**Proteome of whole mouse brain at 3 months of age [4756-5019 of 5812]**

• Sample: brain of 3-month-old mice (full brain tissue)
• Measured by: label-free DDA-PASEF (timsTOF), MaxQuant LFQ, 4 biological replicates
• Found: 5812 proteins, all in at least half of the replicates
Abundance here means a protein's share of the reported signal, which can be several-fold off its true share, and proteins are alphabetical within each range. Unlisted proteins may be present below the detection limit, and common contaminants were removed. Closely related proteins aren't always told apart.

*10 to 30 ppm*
gene	accession	description
Abcc8	B2RUS7	ATP-binding cassette sub-family C member 8
Abcd2	Q61285	ATP-binding cassette sub-family D member 2
Abhd17a	Q99JW1	Alpha/beta hydrolase domain-containing protein 17A
Ablim3	Q69ZX8	Actin-binding LIM protein 3
Acot8	P58137	Acyl-coenzyme A thioesterase 8
Actl6a	Q9Z2N8	Actin-like protein 6A
Adarb1	Q91ZS8	Double-stranded RNA-specific editase 1
Adcy3	Q8VHH7	Adenylate cyclase type 3
Adi1	Q99JT9	Acireductone dioxygenase
Amacr	O09174	Alpha-methylacyl-CoA racemase
Anapc4	Q91W96	Anaphase-promoting complex subunit 4
Ankrd13d	Q6PD24	Ankyrin repeat domain-containing protein 13D
Ano3	A2AHL1	Anoctamin-3
Arf1	P84078	ADP-ribosylation factor 1
Arhgap25	Q8BYW1	Rho GTPase-activating protein 25
Arhgap33	Q80YF9	Rho GTPase-activating protein 33
Arhgef17	Q80U35	Rho guanine nucleotide exchange factor 17
Arhgef18	Q6P9R4	Rho guanine nucleotide exchange factor 18
Arih2	Q9Z1K6	E3 ubiquitin-protein ligase ARIH2
Arl5a	Q80ZU0	ADP-ribosylation factor-like protein 5A
Atg13	Q91YI1	Autophagy-related protein 13
Atp5mc2/Atp5mc1/Atp5mc3	P56383	ATP synthase F(0) complex subunit C2, mitochondrial
Atp9b	P98195	Probable phospholipid-transporting ATPase IIB
Atrx	Q61687	Transcriptional regulator ATRX
Atxn3	Q9CVD2	Ataxin-3
Bcar3	Q9QZK2	Breast cancer anti-estrogen resistance protein 3 homolog
Bcl7b/Bcl7a	Q921K9	B-cell CLL/lymphoma 7 protein family member B
Bnip3l	Q9Z2F7	BCL2/adenovirus E1B 19 kDa protein-interacting protein 3-like
Brap	Q99MP8	BRCA1-associated protein
Brd4	Q9ESU6	Bromodomain-containing protein 4
Bsdc1	Q80Y55	BSD domain-containing protein 1
Ca7	Q9ERQ8	Carbonic anhydrase 7
Camk2n2	Q78WH7	Calcium/calmodulin-dependent protein kinase II inhibitor 2
Carmil1	Q6EDY6	F-actin-uncapping protein LRRC16A
Cdr2l	A2A6T1	Cerebellar degeneration-related protein 2-like
Cfap20	Q8BTU1	Cilia- and flagella-associated protein 20
Cgn	P59242	Cingulin
Champ1	Q8K327	Chromosome alignment-maintaining phosphoprotein 1
Clcn7	O70496	H(+)/Cl(-) exchange transporter 7
Clpx	Q9JHS4	ATP-dependent clpX-like chaperone, mitochondrial
Cnep1r1	Q3UJ81	Nuclear envelope phosphatase-regulatory subunit 1
Cnot3	Q8K0V4	CCR4-NOT transcription complex subunit 3
Cog5	Q8C0L8	Conserved oligomeric Golgi complex subunit 5
Commd4	Q9CQ02	COMM domain-containing protein 4
Cox4i2	Q91W29	Cytochrome c oxidase subunit 4 isoform 2, mitochondrial
Cpeb2	Q812E0	Cytoplasmic polyadenylation element-binding protein 2
Csnk1d	Q9DC28	Casein kinase I isoform delta
Ctbp2	P56546	C-terminal-binding protein 2
Ctc1	Q5SUQ9	CST complex subunit CTC1
Ctdsp1	P58466	Carboxy-terminal domain RNA polymerase II polypeptide A small phosphatase 1
Cul9	Q80TT8	Cullin-9
Cwc15	Q9JHS9	Spliceosome-associated protein CWC15 homolog
Dcp1a	Q91YD3	mRNA-decapping enzyme 1A
Ddx50	Q99MJ9	ATP-dependent RNA helicase DDX50
Dennd5a	Q6PAL8	DENN domain-containing protein 5A
Dkc1	Q9ESX5	H/ACA ribonucleoprotein complex subunit DKC1
Dnajb14	Q149L6	DnaJ homolog subfamily B member 14
Dop1b	Q3UHQ6	Protein DOP1B
Dpf2	Q61103	Zinc finger protein ubi-d4
Dph5	Q9CWQ0	Diphthine methyl ester synthase
Eeig1	Q78T81	Early estrogen-induced gene 1 protein
Ehd2	Q8BH64	EH domain-containing protein 2
Fads1	Q920L1	Acyl-CoA (8-3)-desaturase
Fam117b	Q3U3E2	Protein FAM117B
Fam20b	Q8VCS3	Glycosaminoglycan xylosylkinase
Fbl	P35550	rRNA 2'-O-methyltransferase fibrillarin
Fbxl18	E9PYR1	F-box and leucine-rich repeat protein 18
Fbxl4	Q8BH70	F-box/LRR-repeat protein 4
Fbxo38	Q8BMI0	F-box only protein 38
Fndc3a	Q8BX90	Fibronectin type-III domain-containing protein 3A
Gabrd	P22933	Gamma-aminobutyric acid receptor subunit delta
Garem1	Q3UFT3	GRB2-associated and regulator of MAPK protein
Ggt5	Q9Z2A9	Glutathione hydrolase 5 proenzyme
Gla	P51569	Alpha-galactosidase A
Gnpat	P98192	Dihydroxyacetone phosphate acyltransferase
Gpr162	Q3UN16	Probable G-protein coupled receptor 162
Grk3	Q3UYH7	G protein-coupled receptor kinase 3
Gspt2	Q149F3	Eukaryotic peptide chain release factor GTP-binding subunit ERF3B
Gtf2f2	Q8R0A0	General transcription factor IIF subunit 2
Hacl1	Q9QXE0	2-hydroxyacyl-CoA lyase 1
Hars2	Q99KK9	Histidine--tRNA ligase, mitochondrial
Hmgb2	P30681	High mobility group protein B2
Icam2	P35330	Intercellular adhesion molecule 2
Ids	Q08890	Iduronate 2-sulfatase
Igf2r	Q07113	Cation-independent mannose-6-phosphate receptor
Il1rapl1	P59823	Interleukin-1 receptor accessory protein-like 1
Ildr2	B5TVM2	Immunoglobulin-like domain-containing receptor 2
Inpp4b	Q6P1Y8	Type II inositol 3,4-bisphosphate 4-phosphatase
Inpp5d	Q9ES52	Phosphatidylinositol 3,4,5-trisphosphate 5-phosphatase 1
Ints4	Q8CIM8	Integrator complex subunit 4
Irf2bp1	Q8R3Y8	Interferon regulatory factor 2-binding protein 1
Itga1	Q3V3R4	Integrin alpha-1
Itga3	Q62470	Integrin alpha-3
Jakmip3	Q5DTN8	Janus kinase and microtubule-interacting protein 3
Jph4	Q80WT0	Junctophilin-4
Kcnb1	Q03717	Potassium voltage-gated channel subfamily B member 1
Kcnd1	Q03719	A-type voltage-gated potassium channel KCND1
Kcnh1/Kcnh5	Q60603	Voltage-gated delayed rectifier potassium channel KCNH1
Kcnip3	Q9QXT8	Calsenilin
Kcnj9	P48543	G protein-activated inward rectifier potassium channel 3
Kcnt1	Q6ZPR4	Potassium channel subfamily T member 1
Kctd21	Q3URF8	BTB/POZ domain-containing protein KCTD21
Kiaa0319l	Q8K135	Dyslexia-associated protein KIAA0319-like protein
Ldah	Q8BVA5	Lipid droplet-associated hydrolase
Ldhd	Q7TNG8	Probable D-lactate dehydrogenase, mitochondrial
Lig3	P97386	DNA ligase 3
Lingo3	Q6GQU6	Leucine-rich repeat and immunoglobulin-like domain-containing nogo receptor-interacting protein 3
Lman2l	P59481	VIP36-like protein
Lrch1	P62046	Leucine-rich repeat and calponin homology domain-containing protein 1
Lrrc8d	Q8BGR2	Volume-regulated anion channel subunit LRRC8D
Lrrk2	Q5S006	Leucine-rich repeat serine/threonine-protein kinase 2
Lurap1	Q9D6I9	Leucine rich adaptor protein 1
Maea	Q4VC33	E3 ubiquitin-protein transferase MAEA
Map4k4	P97820	Mitogen-activated protein kinase kinase kinase kinase 4
Mertk	Q60805	Tyrosine-protein kinase Mer
Mettl13	Q91YR5	eEF1A lysine and N-terminal methyltransferase
Mfsd4a	Q6PDC8	Major facilitator superfamily domain-containing protein 4A
Mfsd6	Q8CBH5	Major facilitator superfamily domain-containing protein 6
Mical1	Q8VDP3	[F-actin]-monooxygenase MICAL1
Mroh1	E0CZ22	Maestro heat-like repeat-containing protein family member 1
Mrpl27	Q99N92	Large ribosomal subunit protein bL27m
Mrpl28	Q9D1B9	Large ribosomal subunit protein bL28m
Mrpl3	Q99N95	Large ribosomal subunit protein uL3m
Mrpl47	Q8K2Y7	Large ribosomal subunit protein uL29m
Mrpl55	Q9CZ83	Large ribosomal subunit protein mL55
Mrps33	Q9D2R8	Small ribosomal subunit protein mS33
Mta1	Q8K4B0	Metastasis-associated protein MTA1
Mthfd2l	D3YZG8	Bifunctional methylenetetrahydrofolate dehydrogenase/cyclohydrolase 2, mitochondrial
Mtm1	Q9Z2C5	Myotubularin
Myo1c	Q9WTI7	Unconventional myosin-Ic
Myorg	Q69ZQ1	Myogenesis-regulating glycosidase
Naa12	Q9CQX6	N-terminal amino-acid N(alpha)-acetyltransferase NatA
Ncoa1	P70365	Nuclear receptor coactivator 1
Ncoa7	Q6DFV7	Nuclear receptor coactivator 7
Nrbf2	Q8VCQ3	Nuclear receptor-binding factor 2
Nsg1	Q62092	Neuronal vesicle trafficking-associated protein 1
Nup107	Q8BH74	Nuclear pore complex protein Nup107
Ogfrl1	Q8VE52	Opioid growth factor receptor-like protein 1
Omp	Q64288	Olfactory marker protein
Osbp2	Q5QNQ6	Oxysterol-binding protein 2
Paf1	Q8K2T8	RNA polymerase II-associated factor 1 homolog
Paip2	Q9D6V8	Polyadenylate-binding protein-interacting protein 2
Pcdh17	E9PXF0	Protocadherin 17
Pcid2	Q8BFV2	PCI domain-containing protein 2
Pdlim4	P70271	PDZ and LIM domain protein 4
Pip4p2	Q9CZX7	Type 2 phosphatidylinositol 4,5-bisphosphate 4-phosphatase
Pisd	Q8BSF4	Phosphatidylserine decarboxylase proenzyme, mitochondrial
Plaat3	Q8R3U1	Phospholipase A and acyltransferase 3
Pld2	P97813	Phospholipase D2
Plekhd1	B2RPU2	Pleckstrin homology domain-containing family D member 1
Plekho2	Q8K124	Pleckstrin homology domain-containing family O member 2
Plscr4	P58196	Phospholipid scramblase 4
Pofut2	Q8VHI3	GDP-fucose protein O-fucosyltransferase 2
Ppp4r3a	Q6P2K6	Serine/threonine-protein phosphatase 4 regulatory subunit 3A
Prex2	Q3LAC4	Phosphatidylinositol 3,4,5-trisphosphate-dependent Rac exchanger 2 protein
Prkag2	Q91WG5	5'-AMP-activated protein kinase subunit gamma-2
Prkg2	Q61410	cGMP-dependent protein kinase 2
Prpf38b	Q80SY5	Pre-mRNA-splicing factor 38B
Prrc2b	Q7TPM1	Protein PRRC2B
Ptdss2	Q9Z1X2	Phosphatidylserine synthase 2
Ptk7	Q8BKG3	Inactive tyrosine-protein kinase 7
Pxn	Q8VI36	Paxillin
Pygl	Q9ET01	Glycogen phosphorylase, liver form
Rabep2	Q91WG2	Rab GTPase-binding effector protein 2
Rassf2	Q8BMS9	Ras association domain-containing protein 2
Rbm10	Q99KG3	RNA-binding protein 10
Rbm5	Q91YE7	RNA-binding protein 5
Rdh13	Q8CEE7	Retinol dehydrogenase 13
Rem2	Q8VEL9	GTP-binding protein REM 2
Rgs20	Q9QZB1	Regulator of G-protein signaling 20
Rhoc	Q62159	Rho-related GTP-binding protein RhoC
Rnf157	Q3TEL6	E3 ubiquitin ligase Rnf157
Rnf40	Q3U319	E3 ubiquitin-protein ligase BRE1B
Rpap1	Q80TE0	RNA polymerase II-associated protein 1
Rpap3	Q9D706	RNA polymerase II-associated protein 3
Rrp12	Q6P5B0	RRP12-like protein
Rufy2	Q8R4C2	RUN and FYVE domain-containing protein 2
S100a11	P50543	Protein S100-A11
S100a4	P07091	Protein S100-A4
Sap30bp	Q02614	SAP30-binding protein
Sec61g	P60060	Protein transport protein Sec61 subunit gamma
Serpinb8	O08800	Serpin B8
Sike1	Q9CPR7	Suppressor of IKBKE 1
Sil1	Q9EPK6	Nucleotide exchange factor SIL1
Sipa1l3	G3X9J0	Signal-induced proliferation-associated 1-like protein 3
Slain2	Q8CI08	SLAIN motif-containing protein 2
Slc25a15	Q9WVD5	Mitochondrial ornithine transporter 1
Slc25a24	Q8BMD8	Mitochondrial adenyl nucleotide antiporter SLC25A24
Slc39a6	Q8C145	Zinc transporter ZIP6
Smarca4	Q3TKT4	SWI/SNF-related matrix-associated actin-dependent regulator of chromatin subfamily A member 4
Smpdl3a	P70158	Cyclic GMP-AMP phosphodiesterase SMPDL3A
Snrpg	P62309	Small nuclear ribonucleoprotein G
Sntb1	Q99L88	Beta-1-syntrophin
Snx19	Q6P4T1	Sorting nexin-19
Spag1	Q80ZX8	Sperm-associated antigen 1
Spred2	Q924S7	Sprouty-related, EVH1 domain-containing protein 2
Sptlc2	P97363	Serine palmitoyltransferase 2
Stau2	Q8CJ67	Double-stranded RNA-binding protein Staufen homolog 2
Strip2	Q8C9H6	Striatin-interacting proteins 2
Stx17	Q9D0I4	Syntaxin-17
Stx18	Q8VDS8	Syntaxin-18
Sympk	Q80X82	Symplekin
Tab3	Q571K4	TGF-beta-activated kinase 1 and MAP3K7-binding protein 3
Tbc1d22a	Q8R5A6	TBC1 domain family member 22A
Tbl1x	Q9QXE7	F-box-like/WD repeat-containing protein TBL1X
Tdrd3	Q91W18	Tudor domain-containing protein 3
Tenm3	Q9WTS6	Teneurin-3
Terf2ip	Q91VL8	Telomeric repeat-binding factor 2-interacting protein 1
Tfip11	Q9ERA6	Tuftelin-interacting protein 11
Tlnrd1	Q9ERE8	Talin rod domain-containing protein 1
Tmem126b	Q9D1R1	Complex I assembly factor TMEM126B, mitochondrial
Tmem165	P52875	Putative divalent cation/proton antiporter TMEM165
Tmem63b	Q3TWI9	Mechanosensitive cation channel TMEM63B
Tmem87a	Q8BXN9	Transmembrane protein 87A
Tmppe	D3Z286	Transmembrane protein with metallophosphoesterase domain
Tp53bp2	Q8CG79	Apoptosis-stimulating of p53 protein 2
Trrap	Q80YV3	Transformation/transcription domain-associated protein
Usp13	Q5BKP2	Ubiquitin carboxyl-terminal hydrolase 13
Vma22	Q8VE99	Vacuolar ATPase assembly protein VMA22
Washc3	Q9CR27	WASH complex subunit 3
Wdr6	Q99ME2	tRNA (34-2'-O)-methyltransferase regulator WDR6
Yjefn3	F6W8I0	YjeF N-terminal domain-containing protein 3
Zbtb18	Q9WUK6	Zinc finger and BTB domain-containing protein 18
Zfyve19	Q9DAZ9	Abscission/NoCut checkpoint regulator

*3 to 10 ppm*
gene	protein_id	name
Adprm	Q99KS6	Manganese-dependent ADP-ribose/CDP-alcohol diphosphatase
Anapc1	P53995	Anaphase-promoting complex subunit 1
Aoc3	O70423	Amine oxidase [copper-containing] 3
Ash2l	Q91X20	Set1/Ash2 histone methyltransferase complex subunit ASH2
Atp7a	Q64430	Copper-transporting ATPase 1
Ccdc43	Q9CR29	Coiled-coil domain-containing protein 43
Cic	Q924A2	Protein capicua homolog
Cracd	Q5PR69	Capping protein-inhibiting regulator of actin dynamics
Dock2	Q8C3J5	Dedicator of cytokinesis protein 2
Dop1a	Q8BL99	Protein DOP1A
Epha7	Q61772	Ephrin type-A receptor 7
Grip1	Q925T6	Glutamate receptor-interacting protein 1
Gusb	P12265	Beta-glucuronidase
Il1rap	Q61730	Interleukin-1 receptor accessory protein
Kcnj4	P52189	Inward rectifier potassium channel 4
Kif13b	A0A286YCV9	Kinesin family member 13B
Kif3c	O35066	Kinesin-like protein KIF3C
Mapk14	P47811	Mitogen-activated protein kinase 14
Pcsk1	P63239	Neuroendocrine convertase 1
Pdcd4	Q61823	Programmed cell death protein 4
Pgghg	Q8BP56	Protein-glucosylgalactosylhydroxylysine glucosidase
Pikfyve	Q9Z1T6	1-phosphatidylinositol 3-phosphate 5-kinase
Pogz	Q8BZH4	Pogo transposable element with ZNF domain
Polr2a	P08775	DNA-directed RNA polymerase II subunit RPB1
Pom121	Q8K3Z9	Nuclear envelope pore membrane protein POM 121
Psd	Q5DTT2	PH and SEC7 domain-containing protein 1
Ptprg	Q05909	Receptor-type tyrosine-protein phosphatase gamma
Rapgefl1	Q68EF8	Rap guanine nucleotide exchange factor-like 1
Rcor1	Q8CFE3	REST corepressor 1
Rmdn2	Q8BSE0	Regulator of microtubule dynamics protein 2
Sat2	Q6P8J2	Thialysine N-epsilon-acetyltransferase
Slc22a23	Q3UHH2	Solute carrier family 22 member 23
Smchd1	Q6P5D8	Structural maintenance of chromosomes flexible hinge domain-containing protein 1
Snx14	Q8BHY8	Sorting nexin-14
Snx32	Q80ZJ7	Sorting nexin-32
Soat1	Q61263	Sterol O-acyltransferase 1
Sorcs3	Q8VI51	VPS10 domain-containing receptor SorCS3
Timp2	P25785	Metalloproteinase inhibitor 2
Trip10	Q8CJ53	Cdc42-interacting protein 4
Usp54	Q8BL06	Ubiquitin carboxyl-terminal hydrolase 54